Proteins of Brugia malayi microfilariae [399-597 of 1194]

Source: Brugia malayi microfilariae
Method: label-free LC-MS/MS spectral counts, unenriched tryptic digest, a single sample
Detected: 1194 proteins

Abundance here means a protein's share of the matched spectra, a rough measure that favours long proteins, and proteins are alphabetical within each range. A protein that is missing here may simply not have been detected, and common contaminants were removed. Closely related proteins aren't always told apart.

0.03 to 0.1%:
A0A0H5S1I3 (U6 snRNA-associated Sm-like protein LSm8); A0A0I9R386 (Bm2265, isoform b); A0A0J9Y825 (Glycine--tRNA ligase); A0A1I9GCJ9 (Beta-catenin-like protein 1); A0A8L7T8Z8 (E2 ubiquitin-conjugating enzyme); Bm10495 (Bm10495); Bm10670 (Strictosidine synthase family protein); Bm10770 (Bm10770); Bm10909 (Cyanate hydratase); Bm11028 (Bm11028); Bm13674 (Proteasome subunit alpha type-6); Bm13778 (Superoxide dismutase); Bm13872 (Bm13872); Bm13892 (Adenine phosphoribosyltransferase); Bm13963 (UTP--glucose-1-phosphate uridylyltransferase); Bm13964 (6-phosphogluconate dehydrogenase, decarboxylating); Bm14014 (Adenylate kinase isoenzyme 1); Bm14055 (Bm14055, isoform a); Bm1677 (Uridine kinase); Bm17812 (C2H2-type domain-containing protein).
Bm1_01905 (CAP protein); Bm1_11415 (NADH dehydrogenase [ubiquinone] 1 alpha subcomplex subunit 9, mitochondrial); Bm1_14400 (Bm6307); Bm1_18850 (Bm2551); Bm1_28435 (Macrophage migration inhibitory factor homolog); Bm1_29045 (Eukaryotic translation initiation factor 3 subunit A); Bm1_31550 (protein-disulfide reductase); Bm1_42140 (ATPase ASNA1 homolog); Bm1_46075 (RNA helicase); Bm2004 (Bm2004); Bm2023 (Adenosine deaminase); Bm2039 (Bm2039, isoform c); Bm2228 (Protein quiver); Bm2299 (Kinesin light chain); Bm2488 (Bm2488); Bm2566 (GrpE protein homolog); Bm2700 (Bm2700); Bm3093 (Bm3093, isoform a); Bm3347 (Bm3347); Bm3374 (Endo/exonuclease/phosphatase domain-containing protein).
Bm3385 (Bm3385); Bm3467 (Bm3467); Bm3485 (Bm3485); Bm3826 (Profilin); Bm3965 (UMP-CMP kinase); Bm4046 (RNA polymerase II-associated factor 1 homolog); Bm4088 (Bm4088); Bm4425 (60S ribosomal protein L23a, putative); Bm4557 (PAZ domain containing protein); Bm4769 (ATP-dependent DNA helicase); Bm4830 (Bm4830, isoform c); Bm4859 (Bm4859); Bm4901 (Haloacid dehalogenase-like hydrolase domain-containing protein 2); Bm5221 (Bm5221); Bm5274 (Bm5274); Bm5528 (1,4-alpha-glucan branching enzyme); Bm5924 (Inosine-5'-monophosphate dehydrogenase); Bm5991 (Bm5991); Bm6087 (Malate/L-lactate dehydrogenase family protein); Bm6123 (Cadherin cytoplasmic region family protein).
Bm6162 (1810034M08Rik protein, putative); Bm6484 (Bm6484); Bm6864 (ATP-dependent RNA helicase); Bm6940 (Bm6940); Bm7191 (Bm7191); Bm7467 (Bm7467, isoform a); Bm7553 (Bm7553); Bm7560 (Bm7560); Bm7619 (Bm7619); Bm8024 (Bm8024); Bm8557 (ATP-dependent 6-phosphofructokinase); Bm9133 (Bm9133); Bm9224 (Thioredoxin domain-containing protein 17); Bm9715 (Bm9715, isoform a); Bm9752 (Bm9752); Bm9806 (Peptidyl-prolyl cis-trans isomerase); Bm9909 (Bm9909, isoform c); Bma-acdh-12 (Very long-chain specific acyl-CoA dehydrogenase, mitochondrial); bma-amph-1 (BMA-AMPH-1); Bma-arp-1 (BMA-ARP-1).
Bma-atp-4 (ATP synthase-coupling factor 6, mitochondrial); Bma-atp-5 (ATP synthase subunit d, mitochondrial); Bma-attf-2 (BMA-ATTF-2, isoform c); Bma-cap-1 (F-actin-capping protein subunit alpha); Bma-cdc-37 (Hsp90 chaperone protein kinase-targeting subunit); bma-cdc-42 (Bm5286, isoform a); Bma-cerk-1 (DAGKc domain-containing protein); Bma-cfim-2 (RRM domain-containing protein); bma-cha-1 (Choline O-acetyltransferase); Bma-clp-1.2 (Bm7154, isoform b); Bma-cmd-1 (Bm5901); bma-copd-1 (Coatomer subunit delta); bma-cox-4 (Cytochrome c oxidase subunit 4); bma-csq-1 (Calsequestrin); bma-ctsa-1.1 (Carboxypeptidase); Bma-cyc-2.2 (BMA-CYC-2.2); bma-cyn-5 (Peptidyl-prolyl cis-trans isomerase); bma-dars-1 (Aspartate--tRNA ligase, cytoplasmic); Bma-ddb-1 (BMA-DDB-1, isoform e); Bma-dhc-1 (Dynein heavy chain, cytoplasmic).
bma-dlst-1.2 (Dihydrolipoyllysine-residue succinyltransferase component of 2-oxoglutarate dehydrogenase complex, mitochondrial); Bma-dnj-19 (DnaJ protein, putative); Bma-dnj-7 (BMA-DNJ-7, isoform a); bma-dnpp-1 (Aspartyl aminopeptidase); Bma-dpy-11 (Thioredoxin-related transmembrane protein 1); bma-dpy-18.1 (procollagen-proline 4-dioxygenase); bma-eef-1b.1.1 (BMA-EEF-1B.2, isoform a); Bma-egl-30 (Guanine nucleotide-binding protein subunit alpha); Bma-eif-2gamma (protein-synthesizing GTPase); bma-emb-4 (BMA-EMB-4); Bma-erl-1 (BMA-ERL-1); bma-got-1.2 (Aspartate aminotransferase); Bma-gpa-16 (BMA-GPA-16); bma-gsp-2 (Serine/threonine-protein phosphatase); Bma-gst-1 (Glutathione S-transferase); bma-hmg-5 (BMA-HMG-5, isoform a); bma-hprt-1 (Hypoxanthine phosphoribosyltransferase); Bma-hrpf-1 (BMA-HRPF-1); bma-hrpl-1 (Bm2739); Bma-hsp-43 (BMA-HSP-43, isoform a).
bma-htz-1 (Histone H2A); bma-hxk-1.1 (Phosphotransferase); Bma-inx-12 (Innexin); Bma-inx-5 (Innexin); Bma-isw-1 (BMA-ISW-1); Bma-kars-1 (Lysine--tRNA ligase); Bma-kdp-1 (Bm7008); Bma-kin-1 (cAMP-dependent protein kinase catalytic subunit); Bma-mtch-1 (BMA-MTCH-1, isoform c); bma-nsy-4 (BMA-NSY-4); bma-pbs-2 (proteasome endopeptidase complex); bma-pcp-5 (BMA-PCP-5); Bma-plst-1 (BMA-PLST-1); bma-prp-19 (Pre-mRNA-processing factor 19); bma-prp-21 (BMA-PRP-21, isoform a); Bma-prp-6 (Pre-mRNA-processing factor 6); bma-prp-9 (Bm13962); Bma-puf-9 (BMA-PUF-9); bma-rab-11.1 (BMA-RAB-11.1); bma-rab-14 (Ras-related protein Rab-14).
Bma-rab-18 (small monomeric GTPase); bma-rab-5.2 (small monomeric GTPase); bma-rad-23 (UV excision repair protein RAD23); bma-rap-1 (small monomeric GTPase); bma-rnp-4 (RNA-binding protein 8A); bma-rpl-10.2 (Large ribosomal subunit protein uL16); bma-rpl-13 (60S ribosomal protein L13); bma-rpl-16 (Large ribosomal subunit protein uL13); bma-rpl-17 (Large ribosomal subunit protein uL22); Bma-rpl-18 (Large ribosomal subunit protein eL18); bma-rpl-19 (Ribosomal protein L19); bma-rpl-24.1 (Large ribosomal subunit protein eL24); bma-rpl-5 (Large ribosomal subunit protein uL18); bma-rpn-1 (26S proteasome non-ATPase regulatory subunit 2); Bma-rpn-2 (26S proteasome non-ATPase regulatory subunit 1); bma-rpn-3 (BMA-RPN-3); bma-rpn-7 (26S proteasome non-ATPase regulatory subunit 6); bma-rpn-9 (26S proteasome non-ATPase regulatory subunit 13); Bma-rps-1 (Small ribosomal subunit protein eS1); bma-rps-11 (Small ribosomal subunit protein uS17).
bma-rps-13 (Small ribosomal subunit protein uS15); bma-rps-14 (Ribosomal protein S14); bma-rps-15 (40S ribosomal protein S15); bma-rps-16 (Small ribosomal subunit protein uS9); Bma-rps-18 (Small ribosomal subunit protein uS13); bma-rps-19.2 (40S ribosomal protein S19S, putative); bma-rps-8 (40S ribosomal protein S8); bma-rpt-1 (26S proteasome regulatory subunit 7); bma-rpt-2 (AAA+ ATPase domain-containing protein); bma-rpt-5 (26S protease regulatory subunit 6A, putative); bma-rpt-6 (26S proteasome regulatory subunit 8); bma-rsp-3.1 (Bm7293, isoform a); Bma-rsu-1 (BMA-RSU-1); Bma-ruvb-1 (RuvB-like helicase); Bma-sar-1 (small monomeric GTPase); bma-sars-1 (serine--tRNA ligase); bma-sart-3 (Bm1694, isoform a); Bma-sft-4 (BMA-SFT-4); bma-sftb-2 (Bm6165); bma-smo-1 (Small ubiquitin-related modifier).
Bma-snr-3 (Small nuclear ribonucleoprotein Sm D1); bma-snr-7 (Small nuclear ribonucleoprotein G); bma-spcs-2 (Signal peptidase complex subunit 2); bma-spcs-3 (Signal peptidase complex subunit 3); Bma-sphk-1 (Zinc finger, C2H2 type family protein); Bma-spt-16 (FACT complex subunit); Bma-tag-18 (BMA-TAG-18); Bma-tbb-4 (Tubulin beta chain); Bma-tdp-1 (BMA-TDP-1); bma-tppp-1 (Bm2512); Bma-ttll-12 (BMA-TTLL-12); bma-twf-2 (Twinfilin); bma-uaf-1 (Splicing factor U2AF subunit); Bma-uggt-1 (BMA-UGGT-1); bma-xpo-1 (BMA-XPO-1); Bma-yop-1 (Receptor expression-enhancing protein); Bma-zyx-1 (BMA-ZYX-1); BMBAC01L03.02 (Cleavage and polyadenylation specificity factor subunit 5); Prof (Profilin).